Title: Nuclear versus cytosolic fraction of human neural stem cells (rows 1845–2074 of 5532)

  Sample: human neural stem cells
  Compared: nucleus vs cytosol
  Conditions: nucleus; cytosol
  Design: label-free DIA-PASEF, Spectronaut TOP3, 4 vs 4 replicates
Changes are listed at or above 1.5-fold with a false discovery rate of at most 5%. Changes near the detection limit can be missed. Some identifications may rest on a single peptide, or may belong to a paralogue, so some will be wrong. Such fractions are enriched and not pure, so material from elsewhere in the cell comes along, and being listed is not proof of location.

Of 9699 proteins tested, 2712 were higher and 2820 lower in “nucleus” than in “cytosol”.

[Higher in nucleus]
{"gene": "NOP2", "name": "28S rRNA (cytosine(4447)-C(5))-methyltransferase", "fold change": "3.7×"}
{"gene": "ZNF652", "name": "Zinc finger protein 652", "fold change": "3.7×"}
{"gene": "NKAPD1", "name": "Uncharacterized protein NKAPD1", "fold change": "3.7×"}
{"gene": "RNF168", "name": "E3 ubiquitin-protein ligase RNF168", "fold change": "3.7×"}
{"gene": "RBBP6", "name": "E3 ubiquitin-protein ligase RBBP6", "fold change": "3.7×"}
{"gene": "NABP2", "name": "SOSS complex subunit B1", "fold change": "3.7×"}
{"gene": "RCC1", "name": "Regulator of chromosome condensation", "fold change": "3.7×"}
{"gene": "RNF169", "name": "E3 ubiquitin-protein ligase RNF169", "fold change": "3.7×"}
{"gene": "THOC1", "name": "THO complex subunit 1", "fold change": "3.7×"}
{"gene": "INTS15", "name": "Integrator complex subunit 15", "fold change": "3.7×"}
{"gene": "DKC1", "name": "H/ACA ribonucleoprotein complex subunit DKC1", "fold change": "3.7×"}
{"gene": "FLYWCH1", "name": "FLYWCH-type zinc finger-containing protein 1", "fold change": "3.7×"}
{"gene": "ZNF583", "name": "Zinc finger protein 583", "fold change": "3.7×"}
{"gene": "ZNF185", "name": "Zinc finger protein 185", "fold change": "3.7×"}
{"gene": "PAXBP1", "name": "PAX3- and PAX7-binding protein 1", "fold change": "3.7×"}
{"gene": "BUD31", "name": "Protein BUD31 homolog", "fold change": "3.7×"}
{"gene": "AQR", "name": "RNA helicase aquarius", "fold change": "3.7×"}
{"gene": "PPWD1", "name": "Peptidylprolyl isomerase domain and WD repeat-containing protein 1", "fold change": "3.7×"}
{"gene": "LAMA1", "name": "Laminin subunit alpha-1", "fold change": "3.7×"}
{"gene": "APOBEC3C", "name": "DNA dC->dU-editing enzyme APOBEC-3C", "fold change": "3.7×"}
{"gene": "FBLL1", "name": "RNA 2'-O-methyltransferase FBLL1", "fold change": "3.7×"}
{"gene": "WDR18", "name": "WD repeat-containing protein 18", "fold change": "3.7×"}
{"gene": "MLLT3", "name": "Protein AF-9", "fold change": "3.7×"}
{"gene": "PAK1IP1", "name": "p21-activated protein kinase-interacting protein 1", "fold change": "3.7×"}
{"gene": "NHP2", "name": "H/ACA ribonucleoprotein complex subunit 2", "fold change": "3.7×"}
{"gene": "PRPF8", "name": "Pre-mRNA-processing-splicing factor 8", "fold change": "3.7×"}
{"gene": "NSMCE3", "name": "Non-structural maintenance of chromosomes element 3 homolog", "fold change": "3.7×"}
{"gene": "FOXN3", "name": "Forkhead box protein N3", "fold change": "3.7×"}
{"gene": "BCLAF3", "name": "BCLAF1 and THRAP3 family member 3", "fold change": "3.7×"}
{"gene": "IMP4", "name": "U3 small nucleolar ribonucleoprotein protein IMP4", "fold change": "3.6×"}
{"gene": "AIF1L", "name": "Allograft inflammatory factor 1-like", "fold change": "3.6×"}
{"gene": "ACTN2", "name": "Alpha-actinin-2", "fold change": "3.6×"}
{"gene": "DMRT3", "name": "Doublesex- and mab-3-related transcription factor 3", "fold change": "3.6×"}
{"gene": "JAM3", "name": "Junctional adhesion molecule C", "fold change": "3.6×"}
{"gene": "NOP56", "name": "Nucleolar protein 56", "fold change": "3.6×"}
{"gene": "MBIP", "name": "MAP3K12-binding inhibitory protein 1", "fold change": "3.6×"}
{"gene": "SVIL", "name": "Supervillin", "fold change": "3.6×"}
{"gene": "ANAPC1", "name": "Anaphase-promoting complex subunit 1", "fold change": "3.6×"}
{"gene": "PABPN1", "name": "Polyadenylate-binding protein 2", "fold change": "3.6×"}
{"gene": "DDX42", "name": "ATP-dependent RNA helicase DDX42", "fold change": "3.6×"}
{"gene": "TESC", "name": "Calcineurin B homologous protein 3", "fold change": "3.6×"}
{"gene": "TADA2B", "name": "Transcriptional adapter 2-beta", "fold change": "3.6×"}
{"gene": "MBTD1", "name": "MBT domain-containing protein 1", "fold change": "3.6×"}
{"gene": "MYLK", "name": "Myosin light chain kinase, smooth muscle", "fold change": "3.6×"}
{"gene": "ARGLU1", "name": "Arginine and glutamate-rich protein 1", "fold change": "3.6×"}
{"gene": "PRCC", "name": "Proline-rich protein PRCC", "fold change": "3.6×"}
{"gene": "ANAPC5", "name": "Anaphase-promoting complex subunit 5", "fold change": "3.6×"}
{"gene": "MSL3B", "name": "MSL complex subunit 3B", "fold change": "3.6×"}
{"gene": "MIS12", "name": "Protein MIS12 homolog", "fold change": "3.6×"}
{"gene": "MORC2", "name": "ATPase MORC2", "fold change": "3.6×"}
{"gene": "VRTN", "name": "Vertnin", "fold change": "3.6×"}
{"gene": "PLEKHG3", "name": "Pleckstrin homology domain-containing family G member 3", "fold change": "3.6×"}
{"gene": "FBL", "name": "rRNA 2'-O-methyltransferase fibrillarin", "fold change": "3.6×"}
{"gene": "SYNCRIP", "name": "Heterogeneous nuclear ribonucleoprotein Q", "fold change": "3.6×"}
{"gene": "LCORL", "name": "Ligand-dependent nuclear receptor corepressor-like protein", "fold change": "3.6×"}
{"gene": "NRF1", "name": "Nuclear respiratory factor 1", "fold change": "3.6×"}
{"gene": "PHC3", "name": "Polyhomeotic-like protein 3", "fold change": "3.6×"}
{"gene": "PRPF38B", "name": "Pre-mRNA-splicing factor 38B", "fold change": "3.6×"}
{"gene": "SFMBT1", "name": "Scm-like with four MBT domains protein 1", "fold change": "3.5×"}
{"gene": "LRRC41", "name": "Leucine-rich repeat-containing protein 41", "fold change": "3.5×"}
{"gene": "AKAP11", "name": "A-kinase anchor protein 11", "fold change": "3.5×"}
{"gene": "MRPL28", "name": "Large ribosomal subunit protein bL28m", "fold change": "3.5×"}
{"gene": "SRSF1", "name": "Serine/arginine-rich splicing factor 1", "fold change": "3.5×"}
{"gene": "CENPS", "name": "Centromere protein S", "fold change": "3.5×"}
{"gene": "POM121C", "name": "Nuclear envelope pore membrane protein POM 121C", "fold change": "3.5×"}
{"gene": "GPC3", "name": "Glypican-3", "fold change": "3.5×"}
{"gene": "SOX1", "name": "Transcription factor SOX-1", "fold change": "3.5×"}
{"gene": "EGFL7", "name": "Epidermal growth factor-like protein 7", "fold change": "3.5×"}
{"gene": "RB1", "name": "Retinoblastoma-associated protein", "fold change": "3.5×"}
{"gene": "TRAF4", "name": "TNF receptor-associated factor 4", "fold change": "3.5×"}
{"gene": "TAF1", "name": "Transcription initiation factor TFIID subunit 1", "fold change": "3.5×"}
{"gene": "BRCA1", "name": "Breast cancer type 1 susceptibility protein", "fold change": "3.5×"}
{"gene": "ZNF174", "name": "Zinc finger protein 174", "fold change": "3.5×"}
{"gene": "FIP1L1", "name": "Pre-mRNA 3'-end-processing factor FIP1", "fold change": "3.5×"}
{"gene": "SLC6A6", "name": "Sodium- and chloride-dependent taurine transporter", "fold change": "3.5×"}
{"gene": "MPRIP", "name": "Myosin phosphatase Rho-interacting protein", "fold change": "3.5×"}
{"gene": "EIF4A3", "name": "Eukaryotic initiation factor 4A-III", "fold change": "3.5×"}
{"gene": "ILDR2", "name": "Immunoglobulin-like domain-containing receptor 2", "fold change": "3.5×"}
{"gene": "RBM22", "name": "Pre-mRNA-splicing factor RBM22", "fold change": "3.5×"}
{"gene": "WDR33", "name": "pre-mRNA 3' end processing protein WDR33", "fold change": "3.5×"}
{"gene": "TMEM134", "name": "Transmembrane protein 134", "fold change": "3.5×"}
{"gene": "PINX1", "name": "PIN2/TERF1-interacting telomerase inhibitor 1", "fold change": "3.5×"}
{"gene": "RRP1", "name": "Ribosomal RNA processing protein 1 homolog A", "fold change": "3.5×"}
{"gene": "NOL10", "name": "Nucleolar protein 10", "fold change": "3.5×"}
{"gene": "RPF1", "name": "Ribosome production factor 1", "fold change": "3.5×"}
{"gene": "LRRC8A", "name": "Volume-regulated anion channel subunit LRRC8A", "fold change": "3.5×"}
{"gene": "TAF4", "name": "Transcription initiation factor TFIID subunit 4", "fold change": "3.5×"}
{"gene": "DDX39B", "name": "Spliceosome RNA helicase DDX39B", "fold change": "3.5×"}
{"gene": "THOC2", "name": "THO complex subunit 2", "fold change": "3.5×"}
{"gene": "TMEM35B", "name": "Transmembrane protein 35B", "fold change": "3.5×"}
{"gene": "ZFTA", "name": "Zinc finger translocation-associated protein", "fold change": "3.5×"}
{"gene": "ZNF839", "name": "Zinc finger protein 839", "fold change": "3.5×"}
{"gene": "NSMCE1", "name": "Non-structural maintenance of chromosomes element 1 homolog", "fold change": "3.5×"}
{"gene": "EMX2", "name": "Homeobox protein EMX2", "fold change": "3.5×"}
{"gene": "COIL", "name": "Coilin", "fold change": "3.5×"}
{"gene": "ZNF608", "name": "Zinc finger protein 608", "fold change": "3.5×"}
{"gene": "ZNF320", "name": "Zinc finger protein 320", "fold change": "3.5×"}
{"gene": "DDX17", "name": "Probable ATP-dependent RNA helicase DDX17", "fold change": "3.5×"}
{"gene": "CUTC", "name": "Copper homeostasis protein cutC homolog", "fold change": "3.5×"}
{"gene": "RCL1", "name": "RNA 3'-terminal phosphate cyclase-like protein", "fold change": "3.4×"}
{"gene": "RECQL", "name": "ATP-dependent DNA helicase Q1", "fold change": "3.4×"}
{"gene": "TERF1", "name": "Telomeric repeat-binding factor 1", "fold change": "3.4×"}
{"gene": "ARHGAP42", "name": "Rho GTPase-activating protein 42", "fold change": "3.4×"}
{"gene": "AFG2B", "name": "ATPase family gene 2 protein homolog B", "fold change": "3.4×"}
{"gene": "CKAP2", "name": "Cytoskeleton-associated protein 2", "fold change": "3.4×"}
{"gene": "ZBTB8B", "name": "Zinc finger and BTB domain-containing protein 8B", "fold change": "3.4×"}
{"gene": "CCDC124", "name": "Coiled-coil domain-containing protein 124", "fold change": "3.4×"}
{"gene": "TIGD1", "name": "Tigger transposable element-derived protein 1", "fold change": "3.4×"}
{"gene": "XRCC6", "name": "X-ray repair cross-complementing protein 6", "fold change": "3.4×"}
{"gene": "CSTF1", "name": "Cleavage stimulation factor subunit 1", "fold change": "3.4×"}
{"gene": "STAG1", "name": "Cohesin subunit SA-1", "fold change": "3.4×"}
{"gene": "KIN", "name": "DNA/RNA-binding protein KIN17", "fold change": "3.4×"}
{"gene": "SMU1", "name": "WD40 repeat-containing protein SMU1", "fold change": "3.4×"}
{"gene": "FIZ1", "name": "Flt3-interacting zinc finger protein 1", "fold change": "3.4×"}
{"gene": "PRC1", "name": "Protein regulator of cytokinesis 1", "fold change": "3.4×"}

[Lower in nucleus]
{"symbol": "DCTN1", "name": "Dynactin subunit 1", "fold change": "3.2×"}
{"symbol": "BLM", "name": "RecQ-like DNA helicase BLM", "fold change": "3.2×"}
{"symbol": "GLTP", "name": "Glycolipid transfer protein", "fold change": "3.2×"}
{"symbol": "DUSP3", "name": "Dual specificity protein phosphatase 3", "fold change": "3.2×"}
{"symbol": "VPS35", "name": "Vacuolar protein sorting-associated protein 35", "fold change": "3.2×"}
{"symbol": "CA3", "name": "Carbonic anhydrase 3", "fold change": "3.2×"}
{"symbol": "GPN2", "name": "GPN-loop GTPase 2", "fold change": "3.2×"}
{"symbol": "NUDT14", "name": "Uridine diphosphate glucose pyrophosphatase NUDT14", "fold change": "3.2×"}
{"symbol": "USP14", "name": "Ubiquitin carboxyl-terminal hydrolase 14", "fold change": "3.2×"}
{"symbol": "BLOC1S3", "name": "Biogenesis of lysosome-related organelles complex 1 subunit 3", "fold change": "3.2×"}
{"symbol": "CS", "name": "Citrate synthase, mitochondrial", "fold change": "3.2×"}
{"symbol": "CALU", "name": "Calumenin", "fold change": "3.2×"}
{"symbol": "C11orf54", "name": "Ester hydrolase C11orf54", "fold change": "3.2×"}
{"symbol": "CTU2", "name": "Cytoplasmic tRNA 2-thiolation protein 2", "fold change": "3.2×"}
{"symbol": "RIPK1", "name": "Receptor-interacting serine/threonine-protein kinase 1", "fold change": "3.2×"}
{"symbol": "PRTFDC1", "name": "Phosphoribosyltransferase domain-containing protein 1", "fold change": "3.2×"}
{"symbol": "PANK1", "name": "Pantothenate kinase 1", "fold change": "3.2×"}
{"symbol": "FASTKD5", "name": "FAST kinase domain-containing protein 5, mitochondrial", "fold change": "3.2×"}
{"symbol": "SIK3", "name": "Serine/threonine-protein kinase SIK3", "fold change": "3.2×"}
{"symbol": "TGFBRAP1", "name": "Transforming growth factor-beta receptor-associated protein 1", "fold change": "3.2×"}
{"symbol": "RELCH", "name": "RAB11-binding protein RELCH", "fold change": "3.2×"}
{"symbol": "FSTL1", "name": "Follistatin-related protein 1", "fold change": "3.2×"}
{"symbol": "AKT3", "name": "RAC-gamma serine/threonine-protein kinase", "fold change": "3.2×"}
{"symbol": "IFT25", "name": "Intraflagellar transport protein 25 homolog", "fold change": "3.2×"}
{"symbol": "VBP1", "name": "Prefoldin subunit 3", "fold change": "3.2×"}
{"symbol": "WDR77", "name": "Methylosome protein WDR77", "fold change": "3.2×"}
{"symbol": "PREPL", "name": "Prolyl endopeptidase-like", "fold change": "3.2×"}
{"symbol": "ARHGAP1", "name": "Rho GTPase-activating protein 1", "fold change": "3.2×"}
{"symbol": "BROX", "name": "BRO1 domain-containing protein BROX", "fold change": "3.2×"}
{"symbol": "ARL1", "name": "ADP-ribosylation factor-like protein 1", "fold change": "3.2×"}
{"symbol": "DCXR", "name": "L-xylulose reductase", "fold change": "3.2×"}
{"symbol": "CALR", "name": "Calreticulin", "fold change": "3.2×"}
{"symbol": "AP1S2", "name": "AP-1 complex subunit sigma-2", "fold change": "3.2×"}
{"symbol": "PPP2R3A", "name": "Serine/threonine-protein phosphatase 2A regulatory subunit B'' subunit alpha", "fold change": "3.1×"}
{"symbol": "MIPOL1", "name": "Mirror-image polydactyly gene 1 protein", "fold change": "3.1×"}
{"symbol": "ANXA3", "name": "Annexin A3", "fold change": "3.1×"}
{"symbol": "RELA", "name": "Transcription factor p65", "fold change": "3.1×"}
{"symbol": "WRNIP1", "name": "ATPase WRNIP1", "fold change": "3.1×"}
{"symbol": "AFTPH", "name": "Aftiphilin", "fold change": "3.1×"}
{"symbol": "FAM117A", "name": "Protein FAM117A", "fold change": "3.1×"}
{"symbol": "HAT1", "name": "Histone acetyltransferase type B catalytic subunit", "fold change": "3.1×"}
{"symbol": "HIBCH", "name": "3-hydroxyisobutyryl-CoA hydrolase, mitochondrial", "fold change": "3.1×"}
{"symbol": "NDRG3", "name": "Protein NDRG3", "fold change": "3.1×"}
{"symbol": "MAP2K4", "name": "Dual specificity mitogen-activated protein kinase kinase 4", "fold change": "3.1×"}
{"symbol": "ELAC1", "name": "Zinc phosphodiesterase ELAC protein 1", "fold change": "3.1×"}
{"symbol": "SPR", "name": "Sepiapterin reductase", "fold change": "3.1×"}
{"symbol": "DUSP23", "name": "Dual specificity protein phosphatase 23", "fold change": "3.1×"}
{"symbol": "FANCD2", "name": "Fanconi anemia group D2 protein", "fold change": "3.1×"}
{"symbol": "AIMP1", "name": "Aminoacyl tRNA synthase complex-interacting multifunctional protein 1", "fold change": "3.1×"}
{"symbol": "TTC4", "name": "Tetratricopeptide repeat protein 4", "fold change": "3.1×"}
{"symbol": "PPP1R14B", "name": "Protein phosphatase 1 regulatory subunit 14B", "fold change": "3.1×"}
{"symbol": "RHEB", "name": "GTP-binding protein Rheb", "fold change": "3.1×"}
{"symbol": "HERC1", "name": "Probable E3 ubiquitin-protein ligase HERC1", "fold change": "3.1×"}
{"symbol": "FNTB", "name": "Protein farnesyltransferase subunit beta", "fold change": "3.1×"}
{"symbol": "TSN", "name": "Translin", "fold change": "3.1×"}
{"symbol": "NAGK", "name": "N-acetyl-D-glucosamine kinase", "fold change": "3.1×"}
{"symbol": "CASP3", "name": "Caspase-3", "fold change": "3.1×"}
{"symbol": "RPGR", "name": "X-linked retinitis pigmentosa GTPase regulator", "fold change": "3.1×"}
{"symbol": "DOHH", "name": "Deoxyhypusine hydroxylase", "fold change": "3.1×"}
{"symbol": "PSMB2", "name": "Proteasome subunit beta type-2", "fold change": "3.1×"}
{"symbol": "RPL8", "name": "Large ribosomal subunit protein uL2", "fold change": "3.1×"}
{"symbol": "MAPKAPK3", "name": "MAP kinase-activated protein kinase 3", "fold change": "3.1×"}
{"symbol": "NEK3", "name": "Serine/threonine-protein kinase Nek3", "fold change": "3.1×"}
{"symbol": "RNF123", "name": "E3 ubiquitin-protein ligase RNF123", "fold change": "3.1×"}
{"symbol": "USP8", "name": "Ubiquitin carboxyl-terminal hydrolase 8", "fold change": "3.1×"}
{"symbol": "RPS6", "name": "Small ribosomal subunit protein eS6", "fold change": "3.1×"}
{"symbol": "CRBN", "name": "Protein cereblon", "fold change": "3.1×"}
{"symbol": "RASSF2", "name": "Ras association domain-containing protein 2", "fold change": "3.1×"}
{"symbol": "SNX7", "name": "Sorting nexin-7", "fold change": "3.1×"}
{"symbol": "SDF4", "name": "45 kDa calcium-binding protein", "fold change": "3.1×"}
{"symbol": "TTC5", "name": "Tetratricopeptide repeat protein 5", "fold change": "3.1×"}
{"symbol": "LASP1", "name": "LIM and SH3 domain protein 1", "fold change": "3.1×"}
{"symbol": "PASK", "name": "PAS domain-containing serine/threonine-protein kinase", "fold change": "3.1×"}
{"symbol": "FLAD1", "name": "FAD synthase", "fold change": "3.1×"}
{"symbol": "STMN1", "name": "Stathmin", "fold change": "3.1×"}
{"symbol": "VCL", "name": "Vinculin", "fold change": "3.1×"}
{"symbol": "GNE", "name": "Bifunctional UDP-N-acetylglucosamine 2-epimerase/N-acetylmannosamine kinase", "fold change": "3.1×"}
{"symbol": "RALGPS2", "name": "Ras-specific guanine nucleotide-releasing factor RalGPS2", "fold change": "3.1×"}
{"symbol": "RABL6", "name": "Rab-like protein 6", "fold change": "3.1×"}
{"symbol": "SEC24D", "name": "Protein transport protein Sec24D", "fold change": "3.1×"}
{"symbol": "IQGAP1", "name": "Ras GTPase-activating-like protein IQGAP1", "fold change": "3.1×"}
{"symbol": "PGK1", "name": "Phosphoglycerate kinase 1", "fold change": "3.1×"}
{"symbol": "CPPED1", "name": "Serine/threonine-protein phosphatase CPPED1", "fold change": "3.1×"}
{"symbol": "PAFAH1B2", "name": "Platelet-activating factor acetylhydrolase IB subunit alpha2", "fold change": "3.1×"}
{"symbol": "PHPT1", "name": "14 kDa phosphohistidine phosphatase", "fold change": "3.1×"}
{"symbol": "PANK2", "name": "Pantothenate kinase 2, mitochondrial", "fold change": "3.1×"}
{"symbol": "NADK2", "name": "NAD kinase 2, mitochondrial", "fold change": "3.1×"}
{"symbol": "KLHL25", "name": "Kelch-like protein 25", "fold change": "3.1×"}
{"symbol": "SEPTIN8", "name": "Septin-8", "fold change": "3.1×"}
{"symbol": "CLN5", "name": "Bis(monoacylglycero)phosphate synthase CLN5", "fold change": "3.1×"}
{"symbol": "MARS1", "name": "Methionine--tRNA ligase, cytoplasmic", "fold change": "3.1×"}
{"symbol": "TMEM98", "name": "Transmembrane protein 98", "fold change": "3.1×"}
{"symbol": "SWAP70", "name": "Switch-associated protein 70", "fold change": "3.1×"}
{"symbol": "BAG6", "name": "Large proline-rich protein BAG6", "fold change": "3.1×"}
{"symbol": "TXNDC12", "name": "Thioredoxin domain-containing protein 12", "fold change": "3.1×"}
{"symbol": "ERO1A", "name": "ERO1-like protein alpha", "fold change": "3.1×"}
{"symbol": "ARCN1", "name": "Coatomer subunit delta", "fold change": "3.1×"}
{"symbol": "HIF1AN", "name": "Hypoxia-inducible factor 1-alpha inhibitor", "fold change": "3.1×"}
{"symbol": "HEATR5B", "name": "HEAT repeat-containing protein 5B", "fold change": "3.1×"}
{"symbol": "OMA1", "name": "Metalloendopeptidase OMA1, mitochondrial", "fold change": "3.1×"}
{"symbol": "TRAPPC6B", "name": "Trafficking protein particle complex subunit 6B", "fold change": "3.1×"}
{"symbol": "PRDX6", "name": "Peroxiredoxin-6", "fold change": "3.1×"}
{"symbol": "COQ6", "name": "Ubiquinone biosynthesis monooxygenase COQ6, mitochondrial", "fold change": "3×"}
{"symbol": "BPHL", "name": "Serine hydrolase BPHL", "fold change": "3×"}
{"symbol": "PREP", "name": "Prolyl endopeptidase", "fold change": "3×"}
{"symbol": "CTPS2", "name": "CTP synthase 2", "fold change": "3×"}
{"symbol": "RNF181", "name": "E3 ubiquitin-protein ligase RNF181", "fold change": "3×"}
{"symbol": "DUSP12", "name": "Dual specificity protein phosphatase 12", "fold change": "3×"}
{"symbol": "MAPK11", "name": "Mitogen-activated protein kinase 11", "fold change": "3×"}
{"symbol": "AP3S1", "name": "AP-3 complex subunit sigma-1", "fold change": "3×"}
{"symbol": "EIF3D", "name": "Eukaryotic translation initiation factor 3 subunit D", "fold change": "3×"}
{"symbol": "USP13", "name": "Ubiquitin carboxyl-terminal hydrolase 13", "fold change": "3×"}
{"symbol": "FIG4", "name": "Polyphosphoinositide phosphatase", "fold change": "3×"}
{"symbol": "ANXA5", "name": "Annexin A5", "fold change": "3×"}
{"symbol": "TNFAIP8", "name": "Tumor necrosis factor alpha-induced protein 8", "fold change": "3×"}